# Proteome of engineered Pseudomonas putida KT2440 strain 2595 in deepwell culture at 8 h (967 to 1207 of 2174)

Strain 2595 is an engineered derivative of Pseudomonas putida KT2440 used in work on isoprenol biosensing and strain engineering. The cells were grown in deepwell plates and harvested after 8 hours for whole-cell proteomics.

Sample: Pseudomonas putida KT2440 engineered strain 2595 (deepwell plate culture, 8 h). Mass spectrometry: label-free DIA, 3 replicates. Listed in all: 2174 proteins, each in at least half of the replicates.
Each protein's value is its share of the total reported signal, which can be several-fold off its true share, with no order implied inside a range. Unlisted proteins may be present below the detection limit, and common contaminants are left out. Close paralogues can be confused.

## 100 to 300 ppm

| gene name | protein |
| --- | --- |
| aer-2 | Aerotaxis receptor Aer-2 |
| algT | RNA polymerase sigma factor |
| aruG | Arginine N-succinyltransferase |
| asnB | Asparagine synthetase |
| astD | N-succinylglutamate 5-semialdehyde dehydrogenase |
| betA | Oxygen-dependent choline dehydrogenase |
| bioA | Adenosylmethionine-8-amino-7-oxononanoate aminotransferase |
| chev-2 | Chemotaxis protein CheV |
| cheV-3 | Chemotaxis protein CheV |
| cioA | Ubiquinol oxidase subunit I, cyanide insensitive |
| coq7 | 3-demethoxyubiquinol 3-hydroxylase |
| cspA-1 | Cold shock protein CspA |
| dapE | Succinyl-diaminopimelate desuccinylase |
| dxr | 1-deoxy-D-xylulose 5-phosphate reductoisomerase |
| engB | Probable GTP-binding protein EngB |
| est | Esterase |
| estB | Carboxylesterase |
| flhF | Flagellar biosynthetic protein FlhF |
| fliN | Flagellar motor switch protein FliN |
| folP | Dihydropteroate synthase |
| gloB | Hydroxyacylglutathione hydrolase |
| glpR | Glycerol-3-phosphate regulon repressor |
| hexR | HTH-type transcriptional regulator HexR |
| hsdR | Type I restriction-modification system, R subunit |
| ilvA-2 | L-threonine dehydratase |
| ivd | Isovaleryl-CoA dehydrogenase |
| lldD | L-lactate dehydrogenase |
| lpd3 | Dihydrolipoyl dehydrogenase |
| lpxA | Acyl-[acyl-carrier-protein]--UDP-N-acetylglucosamine O-acyltransferase |
| mnmA | tRNA-specific 2-thiouridylase MnmA |
| msbA | ATP-dependent lipid A-core flippase |
| mvaB | Hydroxymethylglutaryl-CoA lyase |
| nadB | L-aspartate oxidase |
| nudC | NAD-capped RNA hydrolase NudC |
| nudE | ADP compound hydrolase |
| pcaG | Protocatechuate 3,4-dioxygenase, alpha subunit |
| pepP | Aminopeptidase P II |
| phoQ | Histidine kinase |
| pilH | Type IV pili response regulator PilH |
| ppiA | Peptidyl-prolyl cis-trans isomerase |
| pprA | Alginate biosynthesis protein PprA |
| PP_0183 | Glutathione S-transferase family protein |
| PP_0347 | Serine/threonine protein kinase |
| PP_0501 | NAD-dependent epimerase/dehydratase family protein |
| PP_0658 | Homocysteine S-methyltransferase family protein |
| PP_0694 | Chromosome partitioning protein |
| PP_0742 | Renalase |
| PP_0768 | Response regulator/TPR domain protein |
| PP_0773 | OmpA family protein |
| PP_0848 | Donor of Fe2+ and regulator of cysteine desulfurase activity |
| PP_0870 | Glycine betaine/carnitine/choline ABC transporter, periplasmic binding protein, putative |
| PP_0939 | Carbon-nitrogen hydrolase family protein |
| PP_0973 | Nucleoid-associated protein PP_0973 |
| PP_1066 | Sigma-54 dependent response regulator |
| PP_1070 | Amino acid ABC transporter, permease protein |
| PP_1104 | AotO-related protein |
| PP_1235 | AhpC/TSA family protein |
| PP_1358 | Heme iron utilization protein |
| PP_1494 | Response regulator/GGDEF domain protein |
| PP_1518 | DUF4197 domain-containing protein |
| PP_1631 | AMP nucleosidase |
| PP_1663 | Dehydrogenase |
| PP_1666 | DUF2066 domain-containing protein |
| PP_1779 | Lipopolysaccharide ABC export system, ATP-binding protein |
| PP_1866 | Phospho-2-dehydro-3-deoxyheptonate aldolase, class II |
| PP_1877 | GAF domain protein |
| PP_1892 | Dehydrogenase |
| PP_1908 | Peptidase, putative |
| PP_1983 | Sensory box protein |
| PP_1987 | Methlytransferase, UbiE/COQ5 family |
| PP_1992 | Semialdehyde dehydrogenase family protein |
| PP_2081 | Putative phosphoenolpyruvate synthase regulatory protein |
| PP_2356 | Phytochrome family protein, putative |
| PP_2432 | Oxygen-insensitive NAD(P)H nitroreductase |
| PP_2932 | Amidase family protein |
| PP_2942 | Response regulator |
| PP_3088 | ImpA N-terminal domain-containing protein |
| PP_3092 | Type IV / VI secretion system DotU domain-containing protein |
| PP_3100 | Type VI secretion protein |
| PP_3186 | Transcriptional activator, putative |
| PP_3620 | Cofactor of beta-methylthiolation of ribosomal protein S12 |
| PP_3636 | Sulfonate ABC transporter, periplasmic sulfonate-binding protein, putative |
| PP_3692 | RecF/RecN/SMC N-terminal domain-containing protein |
| PP_4030 | Enoyl-CoA hydratase/isomerase family protein |
| PP_4051 | Malto-oligosyltrehalose trehalohydrolase |
| PP_4067 | Acetyl-CoA carboxylase, biotin carboxylase, putative |
| PP_4147 | Peptide ABC transporter, periplamic peptide-binding protein |
| PP_4198 | OmpA family protein |
| PP_4260 | FixH family protein |
| PP_4593 | DUF465 domain-containing protein |
| PP_4646 | Ferredoxin--NADP+ reductase, putative |
| PP_4910 | Histidine kinase |
| PP_4911 | ABC-type transport auxiliary lipoprotein component domain-containing protein |
| PP_4923 | Outer membrane efflux protein |
| PP_4939 | Glycosyltransferase family 2 protein |
| PP_5070 | ParA family protein |
| PP_5100 | dITP/XTP pyrophosphatase |
| PP_5112 | Zinc protease, putative |
| PP_5154 | Oxidoreductase, FAD-binding, putative |
| PP_5324 | Response regulator |
| PP_5353 | Tim44-like domain-containing protein |
| ribA | GTP cyclohydrolase-2 |
| ribD | Riboflavin biosynthesis protein RibD |
| rimO | Ribosomal protein uS12 methylthiotransferase RimO |
| rimP | Ribosome maturation factor RimP |
| rph | Ribonuclease PH |
| rsmA | Ribosomal RNA small subunit methyltransferase A |
| rsmG | Ribosomal RNA small subunit methyltransferase G |
| rsmH | Ribosomal RNA small subunit methyltransferase H |
| tesB | Acyl-CoA thioesterase II |
| tolQ | Biopolymer transport protein TolQ |
| trmB | tRNA (guanine-N(7)-)-methyltransferase |
| ttg2A | Toluene tolerance ABC efflux transporter, ATP-binding protein |
| ttgB | Probable efflux pump membrane transporter TtgB |
| waaF | Heptosyltransferase II |
| xdhB | Xanthine dehydrogenase, XdhB subunit |
| zapE | Cell division protein ZapE |

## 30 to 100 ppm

| gene name | description |
| --- | --- |
| ampC | Beta-lactamase |
| apt | Adenine phosphoribosyltransferase |
| arcD | Arginine/ornithine antiporter |
| bdhA | 3-hydroxybutyrate dehydrogenase |
| betB | Betaine aldehyde dehydrogenase |
| bioB | Biotin synthase |
| ccoO-2 | Cytochrome c oxidase, cbb3-type, subunit II |
| ccoP-2 | Cbb3-type cytochrome c oxidase subunit |
| cheR2 | Chemotaxis protein methyltransferase Cher2 |
| coaE | Dephospho-CoA kinase |
| cpoB | Cell division coordinator CpoB |
| crp | Catabolite gene activator Crp |
| csrA | Translational regulator CsrA |
| cyaY | Iron-sulfur cluster assembly protein CyaY |
| czrR-1 | DNA-binding response regulator CzrR |
| dapF-1 | Diaminopimelate epimerase |
| darP | Dual-action ribosomal maturation protein DarP |
| gacA | DNA-binding response regulator GacA |
| gatC | Aspartyl/glutamyl-tRNA(Asn/Gln) amidotransferase subunit C |
| glpK | Glycerol kinase |
| gshA | Glutamate--cysteine ligase |
| hemC | Porphobilinogen deaminase |
| hflX | GTPase HflX |
| hisF | Imidazole glycerol phosphate synthase subunit HisF |
| hyi | Hydroxypyruvate isomerase |
| lptA | Lipopolysaccharide export system protein LptA |
| metR-1 | Transcriptional activator MetR |
| metW | Methionine biosynthesis protein |
| metXS | Homoserine O-succinyltransferase |
| msrB | Peptide methionine sulfoxide reductase MsrB |
| murG | UDP-N-acetylglucosamine--N-acetylmuramyl-(pentapeptide) pyrophosphoryl-undecaprenol N-acetylglucosamine transferase |
| ndh | NADH dehydrogenase |
| nfuA | Fe/S biogenesis protein NfuA |
| ntrC | Two-component response regulator NtrC |
| orn | Oligoribonuclease |
| paaH | 3-hydroxybutyryl-CoA dehydrogenase |
| pcnB | Poly(A) polymerase I |
| pncB | Nicotinate phosphoribosyltransferase |
| PP_0088 | Luciferase-like monooxygenase |
| PP_0111 | Sco1/SenC family protein |
| PP_0116 | Lipoprotein, putative |
| PP_0122 | DUF2782 domain-containing protein |
| PP_0139 | Lipoprotein, putative |
| PP_0215 | Response regulator |
| PP_0228 | Serine acetyltransferase |
| PP_0321 | L-threonine aldolase |
| PP_0482 | Ferroxidase |
| PP_0500 | dTDP-4-rhamnose reductase-related protein |
| PP_0584 | Methyl-accepting chemotaxis transducer |
| PP_0777 | Glutathione peroxidase |
| PP_0884 | Dipeptide ABC transporter, periplasmic peptide-binding protein |
| PP_0971 | SnoaL-like domain-containing protein |
| PP_1017 | Sugar ABC transporter, permease protein |
| PP_1057 | Transcriptional regulator, PadR family |
| PP_1098 | ATP-binding protein, Mrp/Nbp35 family |
| PP_1122 | OmpA family protein |
| PP_1153 | Lipoprotein, putative |
| PP_1207 | HIT domain-containing protein |
| PP_1232 | Putative beta-barrel assembly-enhancing protease |
| PP_1273 | Multidrug efflux MFS outer membrane protein, putative |
| PP_1289 | UPF0246 protein PP_1289 |
| PP_1348 | MutT/nudix family protein/thiamine-phosphate pyrophosphorylase, putative |
| PP_1353 | Small-conductance mechanosensitive channel |
| PP_1392 | NAD-binding protein, putative |
| PP_1398 | Flavin reductase like domain-containing protein |
| PP_1526 | Beta-(1-3)-glucosyl transferase, putative |
| PP_1721 | Hydrolase, haloacid dehalogenase-like family |
| PP_1789 | Hydrolase, haloacid dehalogenase-like family |
| PP_1795 | Uncharacterized protein |
| PP_1832 | 1,2-dihydroxy-3-keto-5-methylthiopentene dioxygenase |
| PP_1865 | ISPpu8, transposase |
| PP_1894 | Glutathione S-transferase family protein |
| PP_2053 | DUF3144 domain-containing protein |
| PP_2307 | CHAD domain-containing protein |
| PP_2311 | Hydrolase, TatD family |
| PP_2380 | Transporter |
| PP_2424 | RNA 2',3'-cyclic phosphodiesterase |
| PP_2462 | Lipoprotein |
| PP_2487 | Aldehyde dehydrogenase family protein |
| PP_2491 | ThiJ/PfpI family protein |
| PP_2907 | DNA-binding response regulator |
| PP_2936 | ABC transporter, ATP-binding protein |
| PP_3127 | Exopolysaccharide transport protein, putative |
| PP_3134 | Conserved domain protein |
| PP_3289 | Acetyltransferase, GNAT family |
| PP_3290 | Universal stress protein family |
| PP_3497 | Peptidase, U32 family |
| PP_3530 | S-ureidoglycine aminohydrolase |
| PP_3680 | OLD protein-like TOPRIM domain-containing protein |
| PP_3707 | DUF6602 domain-containing protein |
| PP_3823 | Cytochrome c-type protein |
| PP_3909 | Uncharacterized protein |
| PP_3954 | Periplasmic binding protein, putative |
| PP_4017 | JmjC domain-containing protein |
| PP_4035 | Transporter, NCS1 nucleoside transporter family |
| PP_4053 | Glycosyl hydrolase, putative |
| PP_4633 | SMc04008-like domain-containing protein |
| PP_4669 | OmpA family protein |
| PP_4682 | Lipoprotein, putative |
| PP_4707 | OsmY-related protein |
| PP_4817 | MaoC domain protein |
| PP_4949 | TldD/PmbA family protein |
| PP_5002 | Gamma-butyrobetaine hydroxylase-like N-terminal domain-containing protein |
| PP_5039 | DUF924 domain-containing protein |
| PP_5090 | Cell division protein |
| PP_5163 | Acetyltransferase, CysE/LacA/LpxA/NodL family |
| PP_5252 | Amidohydrolase 3 domain-containing protein |
| PP_5279 | (S)-ureidoglycine aminohydrolase cupin domain-containing protein |
| prfA | Peptide chain release factor 1 |
| psd | Phosphatidylserine decarboxylase proenzyme |
| rimM | Ribosome maturation factor RimM |
| rlmE | Ribosomal RNA large subunit methyltransferase E |
| rnk | Nucleoside diphosphate kinase regulator |
| rnt | Ribonuclease T |
| rsmC | Ribosomal RNA small subunit methyltransferase C |
| sbcC | Exonuclease SbcC |
| thiE | Thiamine-phosphate synthase |
| thiO | Glycine oxidase |
| thyA | Thymidylate synthase |
| tpm | Thiopurine S-methyltransferase |
| tsaD | tRNA N6-adenosine threonylcarbamoyltransferase |
| ubiF | 2-octaprenyl-3-methyl-6-methoxy-1,4-benzoquinol hydroxylase |
| ubiH | 2-octaprenyl-6-methoxyphenyl hydroxylase |
| wrbA | NAD(P)H dehydrogenase (quinone) |